Uncharacterized protein (PP_1849), Pseudomonas putida [Q88LS9]

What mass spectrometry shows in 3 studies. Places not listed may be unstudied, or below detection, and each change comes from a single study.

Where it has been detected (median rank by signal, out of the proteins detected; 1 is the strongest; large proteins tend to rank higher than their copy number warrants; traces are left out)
- cultured cells [no. 1300 of 2900 (2 studies)]

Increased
- 24 h vs 8 h in deepwell plates, in Pseudomonas putida KT2440 engineered strain 2595: 2.2x (n=3)
- 48 h vs 8 h in deepwell plates, in Pseudomonas putida KT2440 engineered strain 2595: 3.1x (n=3)
- 24 h vs 8 h in tubes, in Pseudomonas putida KT2440 engineered strain 2595: 3.9x (n=3)
- 48 h vs 8 h in tubes, in Pseudomonas putida KT2440 engineered strain 2595: 3.1x (n=3)